Title: Rattus norvegicus Utp25 – U3 small nucleolar RNA-associated protein 25 homolog [Q5M9G7]

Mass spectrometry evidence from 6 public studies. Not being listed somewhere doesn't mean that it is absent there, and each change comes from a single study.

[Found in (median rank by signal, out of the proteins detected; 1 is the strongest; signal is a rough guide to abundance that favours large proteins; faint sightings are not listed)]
• INS-1 832/13 cells | #1200 of 3200 (1 study)
• heart primordium | #1900 of 7200 (1 study)
• primitive heart tube | #2400 of 7100 (1 study)
• INS-1 cells | #2500 of 5000 (1 study)
• RCS cells | #2200 of 3400 (1 study)
• cultured neuronal cells | #4100 of 6300 (1 study)
• INS-1E cells | #5600 of 10000 (1 study)

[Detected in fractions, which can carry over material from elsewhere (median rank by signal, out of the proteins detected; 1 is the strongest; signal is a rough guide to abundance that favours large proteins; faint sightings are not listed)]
• INS-1E cells, nucleus | #1700 of 9300 (1 study)

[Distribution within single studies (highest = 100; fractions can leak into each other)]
• fractions of INS-1E cells: nucleus 100, membranes 22, whole 11, cytoplasm 3

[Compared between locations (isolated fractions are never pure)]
• cytoplasm vs total lysate — Rattus norvegicus INS-1E cells — 5.5× lower (n=3)
• membrane fraction vs total lysate — Rattus norvegicus INS-1E cells — 1.6× higher (n=3)
• nucleus vs total lysate — Rattus norvegicus INS-1E cells — 8.6× higher (n=3)